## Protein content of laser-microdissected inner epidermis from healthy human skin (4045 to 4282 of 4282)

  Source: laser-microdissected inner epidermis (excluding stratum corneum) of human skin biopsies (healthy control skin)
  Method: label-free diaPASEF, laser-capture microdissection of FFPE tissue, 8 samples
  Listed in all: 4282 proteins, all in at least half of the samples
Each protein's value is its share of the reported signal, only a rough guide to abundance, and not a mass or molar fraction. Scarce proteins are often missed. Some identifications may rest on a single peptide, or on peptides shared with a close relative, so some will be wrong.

| Rank | Gene | Protein name | Amount (ppm) |
| --- | --- | --- | --- |
| 4045 | ACOT8 | Acyl-coenzyme A thioesterase 8 | 12 |
| 4046 | HDAC4 | Histone deacetylase 4 | 12 |
| 4047 | YIPF5 | Protein YIPF5 | 12 |
| 4048 | POLR2D | DNA-directed RNA polymerase II subunit RPB4 | 12 |
| 4049 | MRPL44 | Large ribosomal subunit protein mL44 | 11 |
| 4050 | ZNF830 | Zinc finger protein 830 | 11 |
| 4051 | QPCT | Glutaminyl-peptide cyclotransferase | 11 |
| 4052 | TTC27 | Tetratricopeptide repeat protein 27 | 11 |
| 4053 | PSMG3 | Proteasome assembly chaperone 3 | 11 |
| 4054 | PPFIA3 | Liprin-alpha-3 | 11 |
| 4055 | SLC9A1 | Sodium/hydrogen exchanger 1 | 11 |
| 4056 | NACC1 | Nucleus accumbens-associated protein 1 | 11 |
| 4057 | LDB1 | LIM domain-binding protein 1 | 11 |
| 4058 | TIGAR | Fructose-2,6-bisphosphatase TIGAR | 11 |
| 4059 | UBE2Z | Ubiquitin-conjugating enzyme E2 Z | 11 |
| 4060 | INTS6 | Integrator complex subunit 6 | 11 |
| 4061 | NLE1 | Notchless protein homolog 1 | 11 |
| 4062 | DCAF8 | DDB1- and CUL4-associated factor 8 | 11 |
| 4063 | LYAR | Cell growth-regulating nucleolar protein | 11 |
| 4064 | C9 | Complement component C9 | 11 |
| 4065 | TCF20 | Transcription factor 20 | 11 |
| 4066 | ABTB3 | Ankyrin repeat- and BTB/POZ domain-containing protein 3 | 11 |
| 4067 | PIP4P1 | Type 1 phosphatidylinositol 4,5-bisphosphate 4-phosphatase | 11 |
| 4068 | PSEN1 | Presenilin-1 | 11 |
| 4069 | PPP6R3 | Serine/threonine-protein phosphatase 6 regulatory subunit 3 | 11 |
| 4070 | HMGN4 | High mobility group nucleosome-binding domain-containing protein 4 | 11 |
| 4071 | IPO8 | Importin-8 | 11 |
| 4072 | SMARCD1 | SWI/SNF-related matrix-associated actin-dependent regulator of chromatin subfamily D member 1 | 11 |
| 4073 | CDS2 | Phosphatidate cytidylyltransferase 2 | 11 |
| 4074 | MED1 | Mediator of RNA polymerase II transcription subunit 1 | 11 |
| 4075 | ZFYVE21 | Zinc finger FYVE domain-containing protein 21 | 11 |
| 4076 | MBD1 | Methyl-CpG-binding domain protein 1 | 11 |
| 4077 | LSM12 | Protein LSM12 | 11 |
| 4078 | GMEB2 | Glucocorticoid modulatory element-binding protein 2 | 11 |
| 4079 | MRPL48 | Large ribosomal subunit protein mL48 | 11 |
| 4080 | ARFGAP3 | ADP-ribosylation factor GTPase-activating protein 3 | 11 |
| 4081 | MSI2 | RNA-binding protein Musashi homolog 2 | 11 |
| 4082 | CERS3 | Ceramide synthase 3 | 11 |
| 4083 | ERCC5 | DNA excision repair protein ERCC-5 | 11 |
| 4084 | DDX31 | ATP-dependent DNA helicase DDX31 | 11 |
| 4085 | EIF4ENIF1 | Eukaryotic translation initiation factor 4E transporter | 11 |
| 4086 | PRC1 | Protein regulator of cytokinesis 1 | 11 |
| 4087 | GC | Vitamin D-binding protein | 11 |
| 4088 | USP46 | Ubiquitin carboxyl-terminal hydrolase 46 | 11 |
| 4089 | SH2D4A | SH2 domain-containing protein 4A | 11 |
| 4090 | SMARCA1 | SWI/SNF-related matrix-associated actin-dependent regulator of chromatin subfamily A member 1 | 11 |
| 4091 | RING1 | E3 ubiquitin-protein ligase RING1 | 11 |
| 4092 | HECA | Headcase protein homolog | 11 |
| 4093 | INPP5K | Inositol polyphosphate 5-phosphatase K | 11 |
| 4094 | PSMG2 | Proteasome assembly chaperone 2 | 10 |
| 4095 | CCDC97 | Coiled-coil domain-containing protein 97 | 10 |
| 4096 | PFN2 | Profilin-2 | 10 |
| 4097 | RAB34 | Ras-related protein Rab-34 | 10 |
| 4098 | ELP5 | Elongator complex protein 5 | 10 |
| 4099 | RNF14 | E3 ubiquitin-protein ligase RNF14 | 10 |
| 4100 | MRPL2 | Large ribosomal subunit protein uL2m | 10 |
| 4101 | PTK2B | Protein-tyrosine kinase 2-beta | 10 |
| 4102 | MARCKSL1 | MARCKS-related protein | 10 |
| 4103 | TPBG | Trophoblast glycoprotein | 10 |
| 4104 | KCMF1 | E3 ubiquitin-protein ligase KCMF1 | 10 |
| 4105 | AFG2B | ATPase family gene 2 protein homolog B | 10 |
| 4106 | MGME1 | Mitochondrial genome maintenance exonuclease 1 | 9.9 |
| 4107 | FAM120B | Constitutive coactivator of peroxisome proliferator-activated receptor gamma | 9.9 |
| 4108 | PIGK | GPI-anchor transamidase | 9.9 |
| 4109 | NGLY1 | Peptide-N(4)-(N-acetyl-beta-glucosaminyl)asparagine amidase | 9.9 |
| 4110 | CBFB | Core-binding factor subunit beta | 9.9 |
| 4111 | RAB2B | Ras-related protein Rab-2B | 9.8 |
| 4112 | TBC1D23 | TBC1 domain family member 23 | 9.8 |
| 4113 | MKRN2 | E3 ubiquitin-protein ligase makorin-2 | 9.8 |
| 4114 | PIK3C2B | Phosphatidylinositol 4-phosphate 3-kinase C2 domain-containing subunit beta | 9.8 |
| 4115 | COQ7 | NADPH-dependent 3-demethoxyubiquinone 3-hydroxylase, mitochondrial | 9.8 |
| 4116 | VPS26C | Vacuolar protein sorting-associated protein 26C | 9.7 |
| 4117 | TMEM63B | Mechanosensitive cation channel TMEM63B | 9.7 |
| 4118 | RNASEH2B | Ribonuclease H2 subunit B | 9.7 |
| 4119 | Q6ZSR9 | Uncharacterized protein FLJ45252 | 9.7 |
| 4120 | CTDSPL2 | CTD small phosphatase-like protein 2 | 9.7 |
| 4121 | STAU2 | Double-stranded RNA-binding protein Staufen homolog 2 | 9.7 |
| 4122 | FKBP11 | Peptidyl-prolyl cis-trans isomerase FKBP11 | 9.6 |
| 4123 | NDUFB1 | NADH dehydrogenase [ubiquinone] 1 beta subcomplex subunit 1 | 9.5 |
| 4124 | WDR41 | WD repeat-containing protein 41 | 9.5 |
| 4125 | SZRD1 | SUZ RNA-binding domain-containing | 9.5 |
| 4126 | RIOK3 | Serine/threonine-protein kinase RIO3 | 9.5 |
| 4127 | HIRA | Protein HIRA | 9.5 |
| 4128 | RALGAPA2 | Ral GTPase-activating protein subunit alpha-2 | 9.5 |
| 4129 | FADD | FAS-associated death domain protein | 9.5 |
| 4130 | MRPS14 | Small ribosomal subunit protein uS14m | 9.4 |
| 4131 | APOBEC3C | DNA dC->dU-editing enzyme APOBEC-3C | 9.4 |
| 4132 | ARIH2 | E3 ubiquitin-protein ligase ARIH2 | 9.3 |
| 4133 | LTN1 | E3 ubiquitin-protein ligase listerin | 9.3 |
| 4134 | PSAPL1 | Proactivator polypeptide-like 1 | 9.3 |
| 4135 | TUBGCP3 | Gamma-tubulin complex component 3 | 9.2 |
| 4136 | NIPAL4 | Magnesium transporter NIPA4 | 9.2 |
| 4137 | SMIM20 | Small integral membrane protein 20 | 9.2 |
| 4138 | FARP2 | FERM, ARHGEF and pleckstrin domain-containing protein 2 | 9.2 |
| 4139 | PIGT | GPI-anchor transamidase component PIGT | 9.2 |
| 4140 | MINPP1 | Multiple inositol polyphosphate phosphatase 1 | 9.1 |
| 4141 | TP53BP2 | Apoptosis-stimulating of p53 protein 2 | 9.1 |
| 4142 | ALG5 | Dolichyl-phosphate beta-glucosyltransferase | 9 |
| 4143 | MGMT | Methylated-DNA--protein-cysteine methyltransferase | 9 |
| 4144 | NDUFA11 | NADH dehydrogenase [ubiquinone] 1 alpha subcomplex subunit 11 | 9 |
| 4145 | INTS11 | Integrator complex subunit 11 | 9 |
| 4146 | STK38L | Serine/threonine-protein kinase 38-like | 9 |
| 4147 | SFSWAP | Splicing factor, suppressor of white-apricot homolog | 8.9 |
| 4148 | SRCIN1 | SRC kinase signaling inhibitor 1 | 8.9 |
| 4149 | MED23 | Mediator of RNA polymerase II transcription subunit 23 | 8.8 |
| 4150 | NFASC | Neurofascin | 8.8 |
| 4151 | FAM8A1 | Protein FAM8A1 | 8.8 |
| 4152 | FBXO6 | F-box only protein 6 | 8.8 |
| 4153 | MINDY3 | Ubiquitin carboxyl-terminal hydrolase MINDY-3 | 8.8 |
| 4154 | TBK1 | Serine/threonine-protein kinase TBK1 | 8.7 |
| 4155 | RAMAC | RNA guanine-N7 methyltransferase activating subunit | 8.7 |
| 4156 | RAI14 | Ankycorbin | 8.7 |
| 4157 | UNK | RING finger protein unkempt homolog | 8.7 |
| 4158 | ZMYND8 | MYND-type zinc finger-containing chromatin reader ZMYND8 | 8.7 |
| 4159 | PEX19 | Peroxisomal biogenesis factor 19 | 8.7 |
| 4160 | CIZ1 | Cip1-interacting zinc finger protein | 8.6 |
| 4161 | SPATS2L | SPATS2-like protein | 8.6 |
| 4162 | NMT2 | Glycylpeptide N-tetradecanoyltransferase 2 | 8.6 |
| 4163 | PALS1 | Protein PALS1 | 8.6 |
| 4164 | EFR3A | Protein EFR3 homolog A | 8.6 |
| 4165 | SMPD2 | Sphingomyelin phosphodiesterase 2 | 8.6 |
| 4166 | NAB1 | NGFI-A-binding protein 1 | 8.6 |
| 4167 | RNF170 | E3 ubiquitin-protein ligase RNF170 | 8.6 |
| 4168 | TXNIP | Thioredoxin-interacting protein | 8.5 |
| 4169 | PDCL | Phosducin-like protein | 8.5 |
| 4170 | IL1RAP | Interleukin-1 receptor accessory protein | 8.5 |
| 4171 | UTP25 | U3 small nucleolar RNA-associated protein 25 homolog | 8.5 |
| 4172 | SRCAP | Helicase SRCAP | 8.5 |
| 4173 | LRRC41 | Leucine-rich repeat-containing protein 41 | 8.4 |
| 4174 | NUDT3 | Diphosphoinositol polyphosphate phosphohydrolase 1 | 8.4 |
| 4175 | SEC62 | Translocation protein SEC62 | 8.4 |
| 4176 | KATNB1 | Katanin p80 WD40 repeat-containing subunit B1 | 8.4 |
| 4177 | MTA1 | Metastasis-associated protein MTA1 | 8.4 |
| 4178 | ARHGEF18 | Rho guanine nucleotide exchange factor 18 | 8.3 |
| 4179 | RBM12B | RNA-binding protein 12B | 8.3 |
| 4180 | RASAL2 | Ras GTPase-activating protein nGAP | 8.3 |
| 4181 | KIFC3 | Kinesin-like protein KIFC3 | 8.3 |
| 4182 | TNFAIP8 | Tumor necrosis factor alpha-induced protein 8 | 8.2 |
| 4183 | CTU1 | Cytoplasmic tRNA 2-thiolation protein 1 | 8.2 |
| 4184 | STX16 | Syntaxin-16 | 8.2 |
| 4185 | INTS12 | Integrator complex subunit 12 | 8.2 |
| 4186 | QPCTL | Glutaminyl-peptide cyclotransferase-like protein | 8.2 |
| 4187 | KIF21A | Kinesin-like protein KIF21A | 8.1 |
| 4188 | KAT7 | Histone acetyltransferase KAT7 | 8 |
| 4189 | POLR2G | DNA-directed RNA polymerase II subunit RPB7 | 8 |
| 4190 | SMG8 | Nonsense-mediated mRNA decay factor SMG8 | 8 |
| 4191 | CDK5 | Cyclin-dependent kinase 5 | 8 |
| 4192 | RILPL1 | RILP-like protein 1 | 8 |
| 4193 | COMMD8 | COMM domain-containing protein 8 | 7.9 |
| 4194 | SHARPIN | Sharpin | 7.9 |
| 4195 | INTS14 | Integrator complex subunit 14 | 7.9 |
| 4196 | RINT1 | RAD50-interacting protein 1 | 7.9 |
| 4197 | CREBBP | CREB-binding protein | 7.8 |
| 4198 | SH3D19 | SH3 domain-containing protein 19 | 7.8 |
| 4199 | MDC1 | Mediator of DNA damage checkpoint protein 1 | 7.7 |
| 4200 | SNX8 | Sorting nexin-8 | 7.7 |
| 4201 | GNPNAT1 | Glucosamine 6-phosphate N-acetyltransferase | 7.7 |
| 4202 | PDZK1IP1 | PDZK1-interacting protein 1 | 7.7 |
| 4203 | RAB11FIP5 | Rab11 family-interacting protein 5 | 7.6 |
| 4204 | VEZF1 | Vascular endothelial zinc finger 1 | 7.6 |
| 4205 | SRP19 | Signal recognition particle 19 kDa protein | 7.6 |
| 4206 | SDCBP | Syntenin-1 | 7.6 |
| 4207 | SAAL1 | Protein SAAL1 | 7.6 |
| 4208 | TPRN | Taperin | 7.6 |
| 4209 | GEMIN2 | Gem-associated protein 2 | 7.5 |
| 4210 | TAMM41 | Phosphatidate cytidylyltransferase, mitochondrial | 7.4 |
| 4211 | MAP3K20 | Mitogen-activated protein kinase kinase kinase 20 | 7.4 |
| 4212 | SQLE | Squalene monooxygenase | 7.3 |
| 4213 | UBR3 | E3 ubiquitin-protein ligase UBR3 | 7.3 |
| 4214 | FCHO2 | F-BAR domain only protein 2 | 7.3 |
| 4215 | BACH1 | Transcription regulator protein BACH1 | 7.2 |
| 4216 | PHIP | PH-interacting protein | 7.2 |
| 4217 | DUS2 | tRNA-dihydrouridine(20) synthase [NAD(P)+]-like | 7.1 |
| 4218 | PPP6R1 | Serine/threonine-protein phosphatase 6 regulatory subunit 1 | 7.1 |
| 4219 | FRMD4A | FERM domain-containing protein 4A | 7 |
| 4220 | IFITM3 | Interferon-induced transmembrane protein 3 | 6.9 |
| 4221 | RMC1 | Regulator of MON1-CCZ1 complex | 6.9 |
| 4222 | PHC3 | Polyhomeotic-like protein 3 | 6.9 |
| 4223 | HERC3 | Probable E3 ubiquitin-protein ligase HERC3 | 6.9 |
| 4224 | MAP1S | Microtubule-associated protein 1S | 6.9 |
| 4225 | QSOX2 | Sulfhydryl oxidase 2 | 6.7 |
| 4226 | GLMN | Glomulin | 6.7 |
| 4227 | ARHGAP12 | Rho GTPase-activating protein 12 | 6.6 |
| 4228 | DDX49 | Probable ATP-dependent RNA helicase DDX49 | 6.6 |
| 4229 | LRCH3 | DISP complex protein LRCH3 | 6.6 |
| 4230 | OXSM | 3-oxoacyl-[acyl-carrier-protein] synthase, mitochondrial | 6.6 |
| 4231 | THADA | tRNA (32-2'-O)-methyltransferase regulator THADA | 6.6 |
| 4232 | CYP7B1 | Cytochrome P450 7B1 | 6.5 |
| 4233 | PHAX | Phosphorylated adapter RNA export protein | 6.5 |
| 4234 | FOSL2 | Fos-related antigen 2 | 6.5 |
| 4235 | FOXM1 | Forkhead box protein M1 | 6.5 |
| 4236 | BRD3 | Bromodomain-containing protein 3 | 6.4 |
| 4237 | TTI1 | TELO2-interacting protein 1 homolog | 6.4 |
| 4238 | NMNAT3 | Nicotinamide/nicotinic acid mononucleotide adenylyltransferase 3 | 6.4 |
| 4239 | NSUN5 | 28S rRNA (cytosine-C(5))-methyltransferase | 6.4 |
| 4240 | GLIPR2 | Golgi-associated plant pathogenesis-related protein 1 | 6.4 |
| 4241 | SPATS2 | Spermatogenesis-associated serine-rich protein 2 | 6.3 |
| 4242 | FER | Tyrosine-protein kinase Fer | 6.3 |
| 4243 | AP4S1 | AP-4 complex subunit sigma-1 | 6.1 |
| 4244 | INTS4 | Integrator complex subunit 4 | 6.1 |
| 4245 | KIAA1671 | Uncharacterized protein KIAA1671 | 6.1 |
| 4246 | RPRD2 | Regulation of nuclear pre-mRNA domain-containing protein 2 | 6.1 |
| 4247 | ELP6 | Elongator complex protein 6 | 6.1 |
| 4248 | BRD1 | Bromodomain-containing protein 1 | 6.1 |
| 4249 | SMPDL3A | Cyclic GMP-AMP phosphodiesterase SMPDL3A | 5.9 |
| 4250 | ELOA | Elongin-A | 5.9 |
| 4251 | CDK2AP1 | Cyclin-dependent kinase 2-associated protein 1 | 5.9 |
| 4252 | TMBIM6 | Bax inhibitor 1 | 5.8 |
| 4253 | DUS3L | tRNA-dihydrouridine(47) synthase [NAD(P)(+)]-like | 5.8 |
| 4254 | CLCC1 | Chloride channel CLIC-like protein 1 | 5.7 |
| 4255 | ZC3H13 | Zinc finger CCCH domain-containing protein 13 | 5.6 |
| 4256 | PDE4DIP | Myomegalin | 5.6 |
| 4257 | MTX3 | Metaxin-3 | 5.6 |
| 4258 | MAN2A1 | Alpha-mannosidase 2 | 5.5 |
| 4259 | RTF2 | Replication termination factor 2 | 5.4 |
| 4260 | TPRKB | EKC/KEOPS complex subunit TPRKB | 5.4 |
| 4261 | MAPKAP1 | Target of rapamycin complex 2 subunit MAPKAP1 | 5.4 |
| 4262 | FIG4 | Polyphosphoinositide phosphatase | 5.3 |
| 4263 | KIF1C | Kinesin-like protein KIF1C | 5.3 |
| 4264 | DGKQ | Diacylglycerol kinase theta | 5.1 |
| 4265 | KIAA1191 | Putative monooxygenase p33MONOX | 5.1 |
| 4266 | NUDT2 | Bis(5'-nucleosyl)-tetraphosphatase [asymmetrical] | 5 |
| 4267 | VPS37B | Vacuolar protein sorting-associated protein 37B | 5 |
| 4268 | USP40 | Ubiquitin carboxyl-terminal hydrolase 40 | 5 |
| 4269 | ANAPC15 | Anaphase-promoting complex subunit 15 | 4.9 |
| 4270 | VKORC1L1 | Vitamin K epoxide reductase complex subunit 1-like protein 1 | 4.8 |
| 4271 | THAP11 | THAP domain-containing protein 11 | 4.6 |
| 4272 | ETV3 | ETS translocation variant 3 | 4.6 |
| 4273 | WDFY3 | WD repeat and FYVE domain-containing protein 3 | 4.5 |
| 4274 | MED12 | Mediator of RNA polymerase II transcription subunit 12 | 4.1 |
| 4275 | MCUR1 | Mitochondrial calcium uniporter regulator 1 | 3.9 |
| 4276 | SERAC1 | Protein SERAC1 | 3.8 |
| 4277 | ATG101 | Autophagy-related protein 101 | 3.6 |
| 4278 | DDX60L | Probable ATP-dependent RNA helicase DDX60-like | 3.4 |
| 4279 | NFKBIB | NF-kappa-B inhibitor beta | 3.3 |
| 4280 | KCTD5 | BTB/POZ domain-containing protein KCTD5 | 3.2 |
| 4281 | ARNT | Aryl hydrocarbon receptor nuclear translocator | 3.1 |
| 4282 | INTS10 | Integrator complex subunit 10 | 2.9 |